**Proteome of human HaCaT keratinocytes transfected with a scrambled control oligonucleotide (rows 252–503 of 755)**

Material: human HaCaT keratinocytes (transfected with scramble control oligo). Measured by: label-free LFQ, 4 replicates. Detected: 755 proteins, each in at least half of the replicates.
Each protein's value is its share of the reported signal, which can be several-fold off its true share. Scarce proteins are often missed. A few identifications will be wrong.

| Rank | Gene | Name | Abundance (ppm) |
| --- | --- | --- | --- |
| 252 | SNRPN/SNRPB | Small nuclear ribonucleoprotein-associated protein N | 520 |
| 253 | LMNB2 | Lamin-B2 | 520 |
| 254 | RPL27 | Large ribosomal subunit protein eL27 | 520 |
| 255 | CD44 | CD44 antigen | 520 |
| 256 | CAP1 | Adenylyl cyclase-associated protein 1 | 510 |
| 257 | PPA1 | Inorganic pyrophosphatase | 510 |
| 258 | PTMA | Prothymosin alpha | 500 |
| 259 | TJP2 | Tight junction protein 2 | 500 |
| 260 | CAPZA1 | F-actin-capping protein subunit alpha-1 | 490 |
| 261 | GDI2 | Rab GDP dissociation inhibitor beta | 490 |
| 262 | PDIA4 | Protein disulfide-isomerase A4 | 490 |
| 263 | ARHGDIA | Rho GDP-dissociation inhibitor 1 | 490 |
| 264 | PSMA1 | Proteasome subunit alpha type-1 | 480 |
| 265 | CCT6A | T-complex protein 1 subunit zeta | 480 |
| 266 | STMN1 | Stathmin | 480 |
| 267 | COX5A | Cytochrome c oxidase subunit 5A, mitochondrial | 480 |
| 268 | HNRNPR | Heterogeneous nuclear ribonucleoprotein R | 480 |
| 269 | MACROH2A1 | Core histone macro-H2A.1 | 480 |
| 270 | CCT7 | T-complex protein 1 subunit eta | 480 |
| 271 | ACTN1 | Alpha-actinin-1 | 480 |
| 272 | S100A16 | Protein S100-A16 | 480 |
| 273 | SSBP1 | Single-stranded DNA-binding protein, mitochondrial | 480 |
| 274 | ACTA1/ACTC1/ACTG2/… | Actin, alpha skeletal muscle | 480 |
| 275 | LGALS1 | Galectin-1 | 470 |
| 276 | IQGAP1 | Ras GTPase-activating-like protein IQGAP1 | 470 |
| 277 | PRKCSH | Glucosidase 2 subunit beta | 470 |
| 278 | LRRC59 | Leucine-rich repeat-containing protein 59 | 470 |
| 279 | CALR | Calreticulin | 460 |
| 280 | PARK7 | Parkinson disease protein 7 | 460 |
| 281 | FKBP4 | Peptidyl-prolyl cis-trans isomerase FKBP4 | 460 |
| 282 | RPS15A | Small ribosomal subunit protein uS8 | 450 |
| 283 | AK2 | Adenylate kinase 2, mitochondrial | 450 |
| 284 | SND1 | Staphylococcal nuclease domain-containing protein 1 | 450 |
| 285 | TRMT112 | Multifunctional methyltransferase subunit TRM112-like protein | 440 |
| 286 | ANP32A | Acidic leucine-rich nuclear phosphoprotein 32 family member A | 440 |
| 287 | NACA | Nascent polypeptide-associated complex subunit alpha | 440 |
| 288 | RPN1 | Dolichyl-diphosphooligosaccharide--protein glycosyltransferase subunit 1 | 440 |
| 289 | ANP32B | Acidic leucine-rich nuclear phosphoprotein 32 family member B | 440 |
| 290 | NASP | Nuclear autoantigenic sperm protein | 440 |
| 291 | PSME2 | Proteasome activator complex subunit 2 | 430 |
| 292 | FAU | Ubiquitin-like FUBI-ribosomal protein eS30 fusion protein | 430 |
| 293 | PSMA6 | Proteasome subunit alpha type-6 | 430 |
| 294 | RALY | RNA-binding protein Raly | 420 |
| 295 | VDAC1 | Non-selective voltage-gated ion channel VDAC1 | 420 |
| 296 | LAMC2 | Laminin subunit gamma-2 | 420 |
| 297 | S100A10 | Protein S100-A10 | 410 |
| 298 | PSME1 | Proteasome activator complex subunit 1 | 410 |
| 299 | PARP1 | Poly [ADP-ribose] polymerase 1 | 410 |
| 300 | HNRNPL | Heterogeneous nuclear ribonucleoprotein L | 410 |
| 301 | FBL | rRNA 2'-O-methyltransferase fibrillarin | 400 |
| 302 | CCT4 | T-complex protein 1 subunit delta | 400 |
| 303 | RPL29 | Large ribosomal subunit protein eL29 | 400 |
| 304 | KPNB1 | Importin subunit beta-1 | 390 |
| 305 | ALYREF | THO complex subunit 4 | 390 |
| 306 | SRSF1 | Serine/arginine-rich splicing factor 1 | 390 |
| 307 | DEK | Protein DEK | 390 |
| 308 | RPL13A | Large ribosomal subunit protein uL13 | 380 |
| 309 | YBX1/YBX3 | Y-box-binding protein 1 | 380 |
| 310 | BANF1 | Barrier-to-autointegration factor | 380 |
| 311 | FKBP1A | Peptidyl-prolyl cis-trans isomerase FKBP1A | 380 |
| 312 | YWHAH | 14-3-3 protein eta | 380 |
| 313 | MYL12A/MYL12B | Myosin regulatory light chain 12A | 380 |
| 314 | PSMC3 | 26S proteasome regulatory subunit 6A | 370 |
| 315 | SF1 | Splicing factor 1 | 370 |
| 316 | EIF1 | Eukaryotic translation initiation factor 1 | 370 |
| 317 | S100A14 | Protein S100-A14 | 370 |
| 318 | PEBP1 | Phosphatidylethanolamine-binding protein 1 | 360 |
| 319 | HNRNPF | Heterogeneous nuclear ribonucleoprotein F | 360 |
| 320 | CKAP4 | Cytoskeleton-associated protein 4 | 360 |
| 321 | MTHFD1 | C-1-tetrahydrofolate synthase, cytoplasmic | 360 |
| 322 | SNRPD2 | Small nuclear ribonucleoprotein Sm D2 | 360 |
| 323 | CKMT1A | Creatine kinase U-type, mitochondrial | 350 |
| 324 | CBR1 | Carbonyl reductase [NADPH] 1 | 350 |
| 325 | LAD1 | Ladinin-1 | 340 |
| 326 | RPL37A | Large ribosomal subunit protein eL43 | 340 |
| 327 | SH3BGRL3 | SH3 domain-binding glutamic acid-rich-like protein 3 | 340 |
| 328 | ETFA | Electron transfer flavoprotein subunit alpha, mitochondrial | 340 |
| 329 | RBMX/RBMXL1 | RNA-binding motif protein, X chromosome | 340 |
| 330 | NSFL1C | NSFL1 cofactor p47 | 340 |
| 331 | UBE2V1 | Ubiquitin-conjugating enzyme E2 variant 1 | 330 |
| 332 | PAICS | Bifunctional phosphoribosylaminoimidazole carboxylase/phosphoribosylaminoimidazole succinocarboxamide synthetase | 330 |
| 333 | RPL38 | Large ribosomal subunit protein eL38 | 330 |
| 334 | EIF4G1 | Eukaryotic translation initiation factor 4 gamma 1 | 330 |
| 335 | ANXA5 | Annexin A5 | 330 |
| 336 | TRIM28 | Transcription intermediary factor 1-beta | 330 |
| 337 | CORO1C | Coronin-1C | 320 |
| 338 | PGD | 6-phosphogluconate dehydrogenase, decarboxylating | 320 |
| 339 | PDIA6 | Protein disulfide-isomerase A6 | 320 |
| 340 | PPL | Periplakin | 320 |
| 341 | PCBP2 | Poly(rC)-binding protein 2 | 320 |
| 342 | H2AC21 | Histone H2A type 2-B | 320 |
| 343 | TPM2 | Tropomyosin beta chain | 320 |
| 344 | PLS3 | Plastin-3 | 320 |
| 345 | GLO1 | Lactoylglutathione lyase | 320 |
| 346 | EIF4H | Eukaryotic translation initiation factor 4H | 310 |
| 347 | SLC3A2 | Amino acid transporter heavy chain SLC3A2 | 310 |
| 348 | GANAB | Neutral alpha-glucosidase AB | 310 |
| 349 | HDGF | Hepatoma-derived growth factor | 310 |
| 350 | GSPT1 | Eukaryotic peptide chain release factor GTP-binding subunit ERF3A | 310 |
| 351 | SPTAN1 | Spectrin alpha chain, non-erythrocytic 1 | 310 |
| 352 | SRP9 | Signal recognition particle 9 kDa protein | 310 |
| 353 | DDX5 | Probable ATP-dependent RNA helicase DDX5 | 310 |
| 354 | RSL1D1 | Ribosomal L1 domain-containing protein 1 | 300 |
| 355 | SRSF6 | Serine/arginine-rich splicing factor 6 | 300 |
| 356 | HMGA1 | High mobility group protein HMG-I/HMG-Y | 300 |
| 357 | SNRPE | Small nuclear ribonucleoprotein E | 300 |
| 358 | SQSTM1 | Sequestosome-1 | 300 |
| 359 | DDX17 | Probable ATP-dependent RNA helicase DDX17 | 300 |
| 360 | ATIC | Bifunctional purine biosynthesis protein ATIC | 300 |
| 361 | FASN | Fatty acid synthase | 290 |
| 362 | CLTC | Clathrin heavy chain 1 | 290 |
| 363 | ERP29 | Endoplasmic reticulum resident protein 29 | 290 |
| 364 | AIMP1 | Aminoacyl tRNA synthase complex-interacting multifunctional protein 1 | 290 |
| 365 | PTGES3 | Prostaglandin E synthase 3 | 290 |
| 366 | HNRNPA0 | Heterogeneous nuclear ribonucleoprotein A0 | 290 |
| 367 | HNRNPUL2 | Heterogeneous nuclear ribonucleoprotein U-like protein 2 | 280 |
| 368 | YWHAG | 14-3-3 protein gamma | 280 |
| 369 | CDC37 | Hsp90 co-chaperone Cdc37 | 280 |
| 370 | PKP3 | Plakophilin-3 | 280 |
| 371 | CAPZB | F-actin-capping protein subunit beta | 280 |
| 372 | UBA1 | Ubiquitin-like modifier-activating enzyme 1 | 270 |
| 373 | SRSF2 | Serine/arginine-rich splicing factor 2 | 270 |
| 374 | CTNND1 | Catenin delta-1 | 270 |
| 375 | XRCC5 | X-ray repair cross-complementing protein 5 | 270 |
| 376 | TAF15 | TATA-binding protein-associated factor 2N | 260 |
| 377 | AK1 | Adenylate kinase isoenzyme 1 | 260 |
| 378 | RHOA | Transforming protein RhoA | 260 |
| 379 | JPT1 | Jupiter microtubule associated homolog 1 | 260 |
| 380 | WARS1 | Tryptophan--tRNA ligase, cytoplasmic | 260 |
| 381 | RPS9 | Small ribosomal subunit protein uS4 | 260 |
| 382 | TMOD3 | Tropomodulin-3 | 260 |
| 383 | EIF3J | Eukaryotic translation initiation factor 3 subunit J | 260 |
| 384 | DHX9 | ATP-dependent RNA helicase A | 260 |
| 385 | CAPRIN1 | Caprin-1 | 260 |
| 386 | CNN2 | Calponin-2 | 260 |
| 387 | FTH1 | Ferritin heavy chain | 250 |
| 388 | HSPA4 | Heat shock 70 kDa protein 4 | 250 |
| 389 | PLIN3 | Perilipin-3 | 250 |
| 390 | RTCB | RNA-splicing ligase RtcB homolog | 250 |
| 391 | LAMA3 | Laminin subunit alpha-3 | 250 |
| 392 | HMGB2 | High mobility group protein B2 | 250 |
| 393 | SUPT16H | FACT complex subunit SPT16 | 250 |
| 394 | PSMA5 | Proteasome subunit alpha type-5 | 250 |
| 395 | U2AF1/U2AF1L4 | Splicing factor U2AF 35 kDa subunit | 250 |
| 396 | MYOF | Myoferlin | 240 |
| 397 | BTF3 | Transcription factor BTF3 | 240 |
| 398 | RBM14 | RNA-binding protein 14 | 240 |
| 399 | TES | Testin | 240 |
| 400 | TACSTD2 | Tumor-associated calcium signal transducer 2 | 240 |
| 401 | EFHD2 | EF-hand domain-containing protein D2 | 240 |
| 402 | TXNL1 | Thioredoxin-like protein 1 | 240 |
| 403 | FUS | RNA-binding protein FUS | 240 |
| 404 | SF3B2 | Splicing factor 3B subunit 2 | 230 |
| 405 | GLUD1/GLUD2 | Glutamate dehydrogenase 1, mitochondrial | 230 |
| 406 | CAPG | Macrophage-capping protein | 230 |
| 407 | ANXA8L1 | Annexin A8-like protein 1 | 230 |
| 408 | SEPTIN7 | Septin-7 | 230 |
| 409 | SNRPD1 | Small nuclear ribonucleoprotein Sm D1 | 230 |
| 410 | MCM3 | DNA replication licensing factor MCM3 | 220 |
| 411 | DDT/DDTL | D-dopachrome decarboxylase | 220 |
| 412 | HNRNPH3 | Heterogeneous nuclear ribonucleoprotein H3 | 220 |
| 413 | SAFB | Scaffold attachment factor B1 | 220 |
| 414 | PCMT1 | Protein-L-isoaspartate(D-aspartate) O-methyltransferase | 220 |
| 415 | NEDD8 | Ubiquitin-like protein NEDD8 | 210 |
| 416 | ARHGDIB | Rho GDP-dissociation inhibitor 2 | 210 |
| 417 | CTTN | Src substrate cortactin | 210 |
| 418 | CSRP1 | Cysteine and glycine-rich protein 1 | 210 |
| 419 | G6PD | Glucose-6-phosphate 1-dehydrogenase | 210 |
| 420 | EIF2S2 | Eukaryotic translation initiation factor 2 subunit 2 | 210 |
| 421 | IL18 | Interleukin-18 | 210 |
| 422 | EIF5 | Eukaryotic translation initiation factor 5 | 210 |
| 423 | RPL36AL | Ribosomal protein eL42-like | 200 |
| 424 | ECHS1 | Enoyl-CoA hydratase, mitochondrial | 200 |
| 425 | NOLC1 | Nucleolar and coiled-body phosphoprotein 1 | 200 |
| 426 | LGALS7 | Galectin-7 | 200 |
| 427 | LGALS3 | Galectin-3 | 200 |
| 428 | HYOU1 | Hypoxia up-regulated protein 1 | 200 |
| 429 | KHDRBS1 | KH domain-containing, RNA-binding, signal transduction-associated protein 1 | 200 |
| 430 | NPM3 | Nucleoplasmin-3 | 200 |
| 431 | PPIF | Peptidyl-prolyl cis-trans isomerase F, mitochondrial | 200 |
| 432 | KRT4 | Keratin, type II cytoskeletal 4 | 200 |
| 433 | PSMB7 | Proteasome subunit beta type-7 | 200 |
| 434 | ATP5ME | ATP synthase F(0) complex subunit e, mitochondrial | 200 |
| 435 | SNRPF | Small nuclear ribonucleoprotein F | 200 |
| 436 | EIF3C/EIF3CL | Eukaryotic translation initiation factor 3 subunit C | 190 |
| 437 | PABPC4 | Polyadenylate-binding protein 4 | 190 |
| 438 | THRAP3 | Thyroid hormone receptor-associated protein 3 | 190 |
| 439 | PFKP | ATP-dependent 6-phosphofructokinase, platelet type | 190 |
| 440 | COMT | Catechol O-methyltransferase | 190 |
| 441 | SHMT2 | Serine hydroxymethyltransferase, mitochondrial | 190 |
| 442 | DLD | Dihydrolipoyl dehydrogenase, mitochondrial | 190 |
| 443 | RNH1 | Ribonuclease inhibitor | 190 |
| 444 | RUVBL1 | RuvB-like 1 | 190 |
| 445 | ITGB4 | Integrin beta-4 | 190 |
| 446 | PHB2 | Prohibitin-2 | 190 |
| 447 | APEX1 | DNA repair nuclease/redox regulator APEX1 | 180 |
| 448 | TCP1 | T-complex protein 1 subunit alpha | 180 |
| 449 | ANXA11 | Annexin A11 | 180 |
| 450 | PSMB1 | Proteasome subunit beta type-1 | 180 |
| 451 | IMPDH2 | Inosine-5'-monophosphate dehydrogenase 2 | 180 |
| 452 | H2AX | Histone H2AX | 180 |
| 453 | RBM3 | RNA-binding protein 3 | 180 |
| 454 | ELAVL1 | ELAV-like protein 1 | 180 |
| 455 | BOLA2 | BolA-like protein 2 | 180 |
| 456 | COX4I1 | Cytochrome c oxidase subunit 4 isoform 1, mitochondrial | 180 |
| 457 | NAP1L4 | Nucleosome assembly protein 1-like 4 | 180 |
| 458 | ST13/ST13P4/ST13P5 | Hsc70-interacting protein | 180 |
| 459 | VASP | Vasodilator-stimulated phosphoprotein | 180 |
| 460 | SOD1 | Superoxide dismutase [Cu-Zn] | 170 |
| 461 | PTBP1 | Polypyrimidine tract-binding protein 1 | 170 |
| 462 | EIF4B | Eukaryotic translation initiation factor 4B | 170 |
| 463 | C1QBP | Complement component 1 Q subcomponent-binding protein, mitochondrial | 170 |
| 464 | MAT2A | S-adenosylmethionine synthase isoform type-2 | 170 |
| 465 | ETFB | Electron transfer flavoprotein subunit beta | 170 |
| 466 | LUC7L2 | Putative RNA-binding protein Luc7-like 2 | 170 |
| 467 | DNAJB1 | DnaJ homolog subfamily B member 1 | 170 |
| 468 | ANXA3 | Annexin A3 | 170 |
| 469 | SCP2 | Sterol carrier protein 2 | 170 |
| 470 | SLIRP | SRA stem-loop-interacting RNA-binding protein, mitochondrial | 170 |
| 471 | HLA-A | HLA class I histocompatibility antigen, A alpha chain | 170 |
| 472 | ACLY | ATP-citrate synthase | 170 |
| 473 | CORO1B | Coronin-1B | 170 |
| 474 | CDC42 | Cell division control protein 42 homolog | 170 |
| 475 | FH | Fumarate hydratase, mitochondrial | 170 |
| 476 | GRPEL1 | GrpE protein homolog 1, mitochondrial | 170 |
| 477 | IFIT3 | Interferon-induced protein with tetratricopeptide repeats 3 | 170 |
| 478 | EIF3D | Eukaryotic translation initiation factor 3 subunit D | 170 |
| 479 | RPS15 | Small ribosomal subunit protein uS19 | 170 |
| 480 | NANS | N-acetylneuraminate-9-phosphate synthase | 160 |
| 481 | RAC1/RAC3/RAC2 | Ras-related C3 botulinum toxin substrate 1 | 160 |
| 482 | ATP1A1 | Sodium/potassium-transporting ATPase subunit alpha-1 | 160 |
| 483 | DAZAP1 | DAZ-associated protein 1 | 160 |
| 484 | SEPTIN9 | Septin-9 | 160 |
| 485 | LAMB3 | Laminin subunit beta-3 | 160 |
| 486 | CAST | Calpastatin | 160 |
| 487 | PFDN6 | Prefoldin subunit 6 | 160 |
| 488 | ITGA6 | Integrin alpha-6 | 160 |
| 489 | SPTBN1 | Spectrin beta chain, non-erythrocytic 1 | 160 |
| 490 | SF3A1 | Splicing factor 3A subunit 1 | 150 |
| 491 | FARSA | Phenylalanine--tRNA ligase alpha subunit | 150 |
| 492 | ATP5PD | ATP synthase peripheral stalk subunit d, mitochondrial | 150 |
| 493 | DCTPP1 | dCTP pyrophosphatase 1 | 150 |
| 494 | PSMD4 | 26S proteasome non-ATPase regulatory subunit 4 | 150 |
| 495 | DSG2 | Desmoglein-2 | 150 |
| 496 | EIF6 | Eukaryotic translation initiation factor 6 | 150 |
| 497 | PFDN1 | Prefoldin subunit 1 | 150 |
| 498 | RUVBL2 | RuvB-like 2 | 150 |
| 499 | EPRS1 | Bifunctional glutamate/proline--tRNA ligase | 140 |
| 500 | ALDH1A3 | Retinaldehyde dehydrogenase 3 | 140 |
| 501 | SRI | Sorcin | 140 |
| 502 | RPLP0/RPLP0P6 | Large ribosomal subunit protein uL10 | 140 |
| 503 | TMPO | Lamina-associated polypeptide 2, isoform alpha | 140 |